**Homo sapiens COG6, Conserved oligomeric Golgi complex subunit 6 (entries 1 to 233 of 467)**

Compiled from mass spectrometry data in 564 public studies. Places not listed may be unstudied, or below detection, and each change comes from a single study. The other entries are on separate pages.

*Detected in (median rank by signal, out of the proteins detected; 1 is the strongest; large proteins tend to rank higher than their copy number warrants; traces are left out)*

  blood	no. 520 of 3400 (1 study)
  tumor pericytes	no. 850 of 5600 (1 study)
  MelJuSo cells	no. 1000 of 6700 (1 study)
  pleura	no. 1200 of 5500 (1 study)
  SK-MEL-147 cells	no. 1400 of 8000 (1 study)
  HT-29 cells	no. 1500 of 8300 (4 studies, 1200 to 2000)
  BLM cells	no. 1500 of 7700 (1 study)
  fibroblasts (Homo sapiens with Human betaherpesvirus 5)	no. 1500 of 6900 (1 study)
  MRC-5 cells (Homo sapiens with Simian adenovirus Y25 with Severe acute respiratory syndrome coronavirus 2)	no. 1500 of 5900 (1 study)
  urothelial cells (Homo sapiens with BK polyomavirus)	no. 1700 of 7500 (1 study)
  NCI-H1975 cells	no. 1700 of 7900 (1 study)
  MRC-5 cells	no. 1500 of 5900 (1 study)
  urothelial cells	no. 1700 of 7500 (1 study)
  testis	no. 1500 of 5700 (1 study)
  gingival fibroblasts (Homo sapiens with Human alphaherpesvirus 1)	no. 1500 of 5200 (1 study)
  colon goblet cells	no. 1700 of 6800 (1 study)
  fibroblasts (Homo sapiens with Murine respirovirus)	no. 1800 of 7300 (1 study)
  Ishikawa cells	no. 1800 of 6800 (1 study)
  A673 cells	no. 1600 of 5900 (2 studies, 640 to 2700)
  MCF7 and T47D cells	no. 1900 of 7400 (1 study)
  intestinal epithelial cell monolayers	no. 1600 of 5500 (1 study)
  foreskin fibroblasts	no. 1900 of 7200 (1 study)
  medulloblastoma tumor	no. 2000 of 8300 (1 study)
  prostate cancer organoids	no. 1900 of 7100 (1 study)
  organotypic epidermis	no. 2000 of 6700 (1 study)
  TIG-3 cells	no. 2000 of 6700 (1 study)
  SW1463 cells	no. 2200 of 8600 (1 study)
  A431 cells	no. 2200 of 8000 (2 studies, 1200 to 3200)
  colorectal tumor	no. 2200 of 8000 (2 studies, 2100 to 2300)
  patient-derived tumoroids	no. 2000 of 6600 (1 study)
  pancreatic neuroendocrine neoplasm	no. 2100 of 7000 (1 study)
  osteoblasts	no. 2100 of 7100 (1 study)
  DLD-1 cells	no. 2200 of 7800 (4 studies, 1800 to 3500)
  pancreatic islets	no. 2000 of 5800 (2 studies, 1600 to 2300)
  mesangial cells	no. 2100 of 6800 (1 study)
  nasal mucosa	no. 1600 of 4000 (1 study)
  Purkinje cells	no. 1500 of 3400 (1 study)
  low-grade serous ovarian cancer cells	no. 1500 of 3400 (1 study)
  embryoid bodies	no. 2200 of 7200 (1 study)
  HFF-1 cells (Homo sapiens with Human betaherpesvirus 5)	no. 1900 of 5100 (1 study)
  BT-549 cells	no. 2200 of 7000 (3 studies, 1700 to 2500)
  colorectal cancer organoids	no. 2100 of 6300 (2 studies, 2000 to 2300)
  lentoid bodies	no. 2500 of 8700 (1 study)
  iPSC-derived endothelial cells	no. 2200 of 6700 (1 study)
  QH cells	no. 1600 of 3500 (1 study)
  iPSC-derived cardioids	no. 1800 of 4600 (1 study)
  HFFF-TERT fibroblasts (Homo sapiens with Human betaherpesvirus 5)	no. 2300 of 7000 (2 studies, 2000 to 2500)
  LS1034 cells	no. 2400 of 7900 (1 study)
  A-498 cells	no. 2400 of 7400 (1 study)
  enteroids	no. 2200 of 6300 (1 study)
  synovial membrane	no. 2300 of 7000 (1 study)
  HFF-1 cells	no. 2400 of 7200 (2 studies, 1900 to 2800)
  NALM-6 cells	no. 2500 of 8100 (1 study)
  renal proximal tubular epithelial cells (Homo sapiens with BK polyomavirus)	no. 2400 of 7500 (1 study)
  mesenchymal stem cells	no. 2200 of 6300 (3 studies, 2100 to 3800)
  renal proximal tubular epithelial cells	no. 2400 of 7500 (1 study)
  pancreatic cancer cells	no. 2400 of 7000 (2 studies, 1500 to 3300)
  DAOY cells	no. 2400 of 7000 (1 study)
  TT cells	no. 2600 of 8100 (1 study)
  Hs 578T cells	no. 2100 of 5500 (1 study)
  OE33 cells	no. 2000 of 4600 (2 studies, 1500 to 2400)
  melanoma	no. 2500 of 7400 (2 studies, 1400 to 3500)
  fibroblasts	no. 2400 of 7000 (4 studies, 1300 to 4800)
  skin-derived mast cells	no. 1900 of 4100 (1 study)
  HFFF-TERT fibroblasts	no. 2400 of 6900 (2 studies)
  pancreatic tumor	no. 2700 of 8200 (2 studies, 2100 to 3200)
  HFFF-TERT fibroblasts (Homo sapiens with Vaccinia virus)	no. 2400 of 6900 (2 studies)
  Merkel cell carcinoma xenograft tumor (Homo sapiens with Mus musculus)	no. 3000 of 11000 (1 study)
  head and neck squamous cell carcinoma tumor	no. 2800 of 9200 (1 study)
  SaOS-2 cells	no. 2500 of 7000 (1 study)
  HepG2 cells	no. 2500 of 7000 (16 studies, middle half 2200 to 3200)
  breast tumor	no. 1900 of 4100 (5 studies, 1700 to 2700)
  liver spheroids	no. 2300 of 5900 (1 study)
  transplanted colon organoids	no. 2100 of 4700 (1 study)
  PNT1A cells	no. 2200 of 5300 (1 study)
  HFFF-TERT fibroblasts (Homo sapiens with human cytomegalovirus)	no. 2300 of 5800 (1 study)
  ARPE-19 cells	no. 2800 of 8300 (1 study)
  H441 cells	no. 2700 of 7700 (2 studies, 2500 to 2800)
  MCF-7 cells	no. 2400 of 6400 (20 studies, middle half 2200 to 2700)
  placenta barrier model	no. 2600 of 7000 (1 study)
  skin fibroblasts	no. 2600 of 6800 (2 studies, 2300 to 2800)
  bone marrow stromal stem cells	no. 1900 of 3700 (1 study)
  KCNR cells	no. 2900 of 8700 (1 study)
  LNCaP AI cells	no. 2600 of 6700 (1 study)
  iPSC-derived astrocytes (Homo sapiens with JC polyomavirus)	no. 2700 of 7600 (1 study)
  BT-474 cells	no. 2400 of 5800 (4 studies, 1500 to 2900)
  SU.86.86 cells	no. 2800 of 7900 (1 study)
  liver sinusoidal endothelial cells	no. 2600 of 6800 (1 study)
  cervical squamous cell carcinoma cells	no. 2600 of 6300 (1 study)
  vertebra bone marrow	no. 2400 of 5400 (1 study)
  T47D cells	no. 2400 of 5700 (4 studies, 1300 to 3100)
  Huh7 cells (Homo sapiens with Severe acute respiratory syndrome coronavirus 2)	no. 2800 of 7600 (1 study)
  Ewing sarcoma xenograft tumors (Homo sapiens with Mus musculus)	no. 2400 of 5600 (1 study)
  Mast97 cells	no. 3000 of 8700 (1 study)
  intestinal organoid monolayers (Homo sapiens with microbial community)	no. 2600 of 6300 (1 study)
  sperm	no. 2300 of 5000 (4 studies, 2200 to 2900)
  colon organoids	no. 2400 of 5400 (2 studies, 2100 to 2700)
  articular chondrocytes	no. 2800 of 7200 (1 study)
  skeletal muscle fibers	no. 1800 of 3200 (1 study)
  exocrine pancreas	no. 2500 of 5800 (2 studies, 2100 to 2900)
  fibroblasts (Homo sapiens with human cytomegalovirus)	no. 2700 of 6600 (1 study)
  Huh7 cells (Homo sapiens with SARS coronavirus)	no. 2600 of 6500 (1 study)
  MOLM-13 cells	no. 2900 of 7600 (2 studies, 2400 to 3300)
  esophagus	no. 2500 of 5900 (2 studies, 2500 to 2600)
  prostate tumor orthograft (Homo sapiens with Mus musculus)	no. 1800 of 3000 (1 study)
  MDA-MB-415 cells	no. 2100 of 4000 (1 study)
  BJ fibroblasts	no. 1700 of 2500 (1 study)
  NCI-H23 cells	no. 2600 of 6100 (2 studies, 1200 to 4000)
  T24 cells	no. 2900 of 7700 (2 studies, 2800 to 3100)
  pancreas	no. 2600 of 6200 (3 studies, 1700 to 3000)
  kidney tubulointerstitium	no. 2800 of 6800 (1 study)
  hepatic stellate cells	no. 2700 of 6400 (1 study)
  Huh7 cells	no. 2900 of 7600 (7 studies, 2800 to 4500)
  KYSE-270 cells	no. 3100 of 8300 (1 study)
  Flp-In 293 cells	no. 3000 of 7700 (1 study)
  SNU-C5 cells (Homo sapiens with Escherichia coli)	no. 3300 of 9100 (1 study)
  GP2d cells	no. 2700 of 6200 (1 study)
  IMR-90 cells	no. 3000 of 7500 (1 study)
  cartilage chondrocytes	no. 1900 of 3100 (1 study)
  LNCaP cells	no. 2800 of 6400 (4 studies, 1400 to 4900)
  MAST109 cells	no. 3300 of 8700 (1 study)
  A549 cells (Homo sapiens with Simian adenovirus Y25 with Severe acute respiratory syndrome coronavirus 2)	no. 2800 of 6400 (1 study)
  platelets	no. 2200 of 3800 (2 studies, 1700 to 2600)
  endometrium	no. 2200 of 4000 (1 study)
  HEK293 Flp-In cells	no. 3200 of 8400 (1 study)
  BJ-5ta cells	no. 2800 of 6400 (1 study)
  bone marrow mesenchymal stem cells	no. 2600 of 5500 (2 studies, 2500 to 2700)
  MOLT-4 cells	no. 2800 of 6100 (1 study)
  lymphoma cell lines	no. 3400 of 9100 (1 study)
  iPSC-derived midbrain dopaminergic neurons	no. 2900 of 6800 (2 studies, 2200 to 3700)
  KM12 cells	no. 2900 of 6700 (1 study)
  293T cells	no. 3100 of 7600 (1 study)
  SCaBER cells	no. 2600 of 5400 (1 study)
  KM12SM cells	no. 2900 of 6700 (1 study)
  H1299 cells	no. 3100 of 7500 (2 studies, 2800 to 3400)
  medulloblastoma	no. 3100 of 7700 (2 studies, 2000 to 4300)
  293T cells (Homo sapiens with Severe acute respiratory syndrome coronavirus 2)	no. 3100 of 7600 (1 study)
  kidney tubular epithelial cells	no. 3400 of 9200 (1 study)
  HepAD38 cells	no. 2400 of 4400 (1 study)
  midbrain organoids	no. 2800 of 6300 (1 study)
  cultured cancer cells	no. 3300 of 8300 (1 study)
  mammary epithelial and breast cancer cell lines	no. 2400 of 4300 (1 study)
  exocrine pancreas parenchyma	no. 2800 of 5900 (1 study)
  jejunal enterocytes	no. 2900 of 6200 (1 study)
  giant cell tumor of bone cells	no. 3100 of 7000 (1 study)
  cardiac organoids	no. 2900 of 6600 (1 study)
  kidney tubules	no. 2600 of 5000 (1 study)
  cultured breast cell line	no. 3100 of 6900 (1 study)
  HaCaT cells	no. 3400 of 8400 (3 studies, 2600 to 3800)
  lung adenocarcinoma cells	no. 3100 of 7100 (2 studies, 2300 to 3900)
  LS180 cells	no. 3900 of 11000 (1 study)
  luminal progenitor cells	no. 2800 of 5800 (1 study)
  umbilical vein endothelial cells	no. 2800 of 5900 (3 studies, 2400 to 3600)
  cerebral organoids	no. 3200 of 7500 (3 studies, 1900 to 3400)
  dermal microvascular endothelial cells	no. 3000 of 6500 (1 study)
  SNU-387 cells	no. 3000 of 6300 (2 studies, 2600 to 3300)
  RERF-LC-KJ cells	no. 2100 of 3300 (1 study)
  SNU-C5 cells	no. 3300 of 8000 (1 study)
  HUVEC	no. 3000 of 6500 (5 studies, 2600 to 3900)
  COR-L24 cells	no. 3500 of 8500 (1 study)
  LX-2 cells	no. 3200 of 7300 (2 studies, 3100 to 3300)
  colon	no. 2500 of 4400 (3 studies, 2300 to 4600)
  pelvis bone marrow	no. 2800 of 5500 (1 study)
  WM239A cells	no. 3200 of 7200 (1 study)
  bone marrow mesenchymal stromal cells	no. 2900 of 5800 (1 study)
  KM12C cells	no. 3100 of 6800 (1 study)
  astrocytes	no. 2900 of 5600 (1 study)
  SK-MEL-28 cells	no. 4000 of 11000 (1 study)
  MEL202 R625G-DEG cells	no. 3400 of 7900 (1 study)
  HEK293T cells	no. 3100 of 6700 (24 studies, middle half 2600 to 3600)
  lung tumor	no. 3100 of 6600 (3 studies, 3000 to 3200)
  JJN-3 cells	no. 3500 of 8400 (1 study)
  iPSC-derived dopaminergic neurons	no. 3600 of 8800 (1 study)
  Tig120 fibroblasts	no. 2300 of 3500 (1 study)
  Jurkat cells	no. 3300 of 7100 (10 studies, middle half 2800 to 3600)
  RKO cells	no. 3300 of 7100 (4 studies, 2600 to 4800)
  iPSC-derived neurons	no. 3500 of 8200 (2 studies, 2800 to 4200)
  liver metastasis	no. 3300 of 7000 (1 study)
  lung	no. 3300 of 7300 (4 studies, 2600 to 3900)
  blood platelets	no. 2500 of 4100 (1 study)
  limbal epithelial stem cells	no. 2500 of 4100 (1 study)
  NCI-H292 cells	no. 3000 of 6000 (1 study)
  Ewing sarcoma cells	no. 3400 of 7300 (1 study)
  A549 cells	no. 3400 of 7200 (19 studies, middle half 3100 to 3600)
  RC-K8 cells	no. 3500 of 7800 (1 study)
  osteosarcoma cells	no. 3300 of 7100 (1 study)
  Caco-2 cells (Homo sapiens with Severe acute respiratory syndrome coronavirus 2)	no. 3100 of 6300 (2 studies, 2500 to 3700)
  pericytes	no. 3200 of 6500 (1 study)
  iPSC-derived neural cells	no. 3600 of 8300 (1 study)
  Huh7 cells (Homo sapiens with MERS coronavirus)	no. 3300 of 6900 (1 study)
  T cells	no. 2800 of 4900 (2 studies, 1900 to 3700)
  BT-20 cells	no. 3100 of 6000 (2 studies, 2400 to 3800)
  SiHa cells (Homo sapiens with Human papillomavirus type 16)	no. 2500 of 3900 (1 study)
  paraganglioma	no. 2300 of 3500 (1 study)
  prefrontal cortex	no. 3700 of 8500 (1 study)
  bone marrow plasma cells	no. 3100 of 5900 (1 study)
  NCI-H1568 cells	no. 3400 of 7200 (1 study)
  KARPAS-45 cells	no. 2300 of 3400 (1 study)
  ovarian tumor	no. 3400 of 7300 (3 studies, 3100 to 4100)
  OV81.2 cells	no. 3400 of 7200 (1 study)
  K562 cells	no. 3400 of 7000 (15 studies, middle half 3000 to 4300)
  SH-SY5Y cells	no. 3600 of 8000 (10 studies, middle half 3100 to 4000)
  QBI-293 cells	no. 3400 of 7000 (1 study)
  telencephalic organoids	no. 3100 of 5900 (1 study)
  differentiated neural progenitor cells	no. 3100 of 5900 (1 study)
  PSN1 cells	no. 3800 of 8900 (1 study)
  U1 cells (Homo sapiens with Human immunodeficiency virus 1)	no. 3200 of 6400 (1 study)
  liver	no. 2900 of 5300 (3 studies, 2900 to 4100)
  HL-60 cells	no. 3100 of 5700 (3 studies, 1900 to 3500)
  cancer-associated fibroblasts	no. 3300 of 6700 (2 studies, 3300 to 3400)
  22Rv1 cells	no. 3200 of 6300 (4 studies, 2100 to 3600)
  Ramos cells	no. 3300 of 6700 (2 studies, 2400 to 4300)
  NCI-H2030 cells	no. 3200 of 6200 (1 study)
  liver endothelial cells	no. 3800 of 8400 (1 study)
  induced hepatocytes	no. 3200 of 5900 (1 study)
  cholangiocytes	no. 3600 of 7500 (1 study)
  T-ALL cells	no. 3600 of 7500 (1 study)
  HFFF2 cells (Homo sapiens with Human betaherpesvirus 5)	no. 3400 of 6800 (1 study)
  T-REx-293 cells	no. 3500 of 7100 (2 studies, 2800 to 4200)
  MDA-MB-468 cells	no. 3400 of 6700 (3 studies, 3100 to 3800)
  keratinocytes	no. 2800 of 4600 (2 studies, 2400 to 3200)
  granulosa cells	no. 3000 of 5200 (2 studies)
  U2OS cells	no. 3500 of 7000 (8 studies, middle half 2900 to 4100)
  induced neurons	no. 3600 of 7600 (3 studies, 3600 to 4000)
  dentate gyrus	no. 2900 of 4900 (1 study)
  GSC456 glioblastoma stem cells	no. 3500 of 7000 (1 study)
  GAMG cells	no. 3500 of 7000 (2 studies, 2400 to 4700)
  astrocytes (Homo sapiens with Human immunodeficiency virus 1 with Severe acute respiratory syndrome coronavirus 2)	no. 3100 of 5600 (1 study)
  valve interstitial cells	no. 3700 of 7600 (1 study)
  SK-N-BE(2) cells	no. 3700 of 7600 (1 study)
  astrocytes (Homo sapiens with Severe acute respiratory syndrome coronavirus 2)	no. 3200 of 5600 (1 study)
  HCT116 cells	no. 3500 of 6700 (15 studies, middle half 2900 to 3900)
  OCI-Ly1 cells	no. 3800 of 7900 (1 study)